== cysK (Cysteine synthase) in Pseudomonas putida [Q88E95] ==

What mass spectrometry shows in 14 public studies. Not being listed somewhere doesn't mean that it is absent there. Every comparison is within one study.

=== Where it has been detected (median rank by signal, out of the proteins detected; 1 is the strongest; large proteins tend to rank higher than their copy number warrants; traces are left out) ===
  cultured cells; #320 of 2000 (14 studies, middle half 260 to 350)

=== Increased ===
  gacA deletion vs parent strain — engineered Pseudomonas putida KT2440 strain 2162 cells — 2.1-fold (n=4)
  48 h vs 8 h in tubes — Pseudomonas putida KT2440 engineered strain 2595 — 1.6-fold (n=3)